Title: Chlorocebus sabaeus GMPR2 GMP reductase

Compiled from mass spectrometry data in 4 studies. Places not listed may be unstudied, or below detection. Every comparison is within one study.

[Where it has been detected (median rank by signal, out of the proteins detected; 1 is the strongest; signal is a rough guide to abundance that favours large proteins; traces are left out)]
- Vero E6 cells: #1700 of 5100 (2 studies, 740 to 2600)
- Vero E6 cells (Chlorocebus sabaeus with Severe acute respiratory syndrome coronavirus 2): #1700 of 4400 (3 studies, 650 to 1700)
- COS-7 cells: #2300 of 7900 (1 study)